== RPS3A – 40S ribosomal protein S3a, Cavia porcellus ==

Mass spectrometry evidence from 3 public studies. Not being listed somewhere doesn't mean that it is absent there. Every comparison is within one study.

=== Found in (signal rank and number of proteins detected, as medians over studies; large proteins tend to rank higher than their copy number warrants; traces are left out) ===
sclera	no. 220 of 6100 (1 study)
retina	no. 300 of 6600 (1 study)
choroid	no. 320 of 6700 (1 study)
cochlea	no. 460 of 1300 (1 study)

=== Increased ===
aortic constriction plus isoproterenol heart failure vs sham control [left ventricle free wall of guinea pig hearts]: 1.4× (n=4)